Title: PA14_43520, DUF4892 domain-containing protein in Pseudomonas aeruginosa

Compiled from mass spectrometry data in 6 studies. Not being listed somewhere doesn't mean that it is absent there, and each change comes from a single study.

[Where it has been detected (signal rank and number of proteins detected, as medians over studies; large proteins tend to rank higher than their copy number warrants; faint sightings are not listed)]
cultured cells — rank 1400 of 2700 (5 studies, 1000 to 1700)
pellicle biofilm — rank 1100 of 1800 (1 study)

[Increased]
Pseudomonas aeruginosa PA14 liquid cultures; 6 h vs 1 h of growth: 2.2× (n=4)
Pseudomonas aeruginosa PA14 liquid cultures; 10 h vs 1 h of growth: 1.9× (n=4)

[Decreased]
Pseudomonas aeruginosa UCBPP-PA14 cells in MOPS minimal medium; nutrient-replete growth vs 48 h nitrogen starvation: 2.1× (n=4)